Homo sapiens INHBB Inhibin beta B chain

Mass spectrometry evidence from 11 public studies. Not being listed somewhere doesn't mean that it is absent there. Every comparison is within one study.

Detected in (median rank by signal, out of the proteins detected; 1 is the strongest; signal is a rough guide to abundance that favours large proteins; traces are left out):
  follicular fluid | rank 330 of 980 (1 study)
  sweat | rank 530 of 920 (2 studies, 530 to 540)
  anterior lens capsule | rank 3700 of 5500 (1 study)

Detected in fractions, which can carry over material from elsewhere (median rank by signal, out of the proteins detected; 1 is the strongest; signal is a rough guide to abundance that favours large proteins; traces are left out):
  PANC-1 cells, culture medium | rank 470 of 1600 (1 study)
  SW480 cells, culture medium | rank 1300 of 5100 (1 study)

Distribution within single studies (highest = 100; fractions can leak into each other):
  SK-BR-3 cells 100, HCC1954 cells 93, HCC70 cells 38, MCF7 cells 26, down to BT-549 cells 13
  HCC1143 cells 100, BT-20 cells 89, T47D cells 50, HCC1419 cells 37, down to MDA-MB-157 cells 26

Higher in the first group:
  microsatellite stable colorectal cancer vs healthy colon, in newly synthesized secreted proteins in culture medium of patient-derived colon organoids: 23-fold (n=3)

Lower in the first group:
  narciclasine (24 h) vs DMSO, in human HMC3 microglial cells: 2.4-fold (n=3)
  Torin2 (24 h) vs DMSO, in human HMC3 microglial cells: 3.2-fold (n=3)
  TGF-β1 (48 h) vs untreated, in culture medium of human kidney PDGFRβ+ mesenchymal cells: 1.9-fold (n=3)
  compound T (48 h) vs DMSO, in human PC3 cells: quantified only in PC3 DMSO (n=3)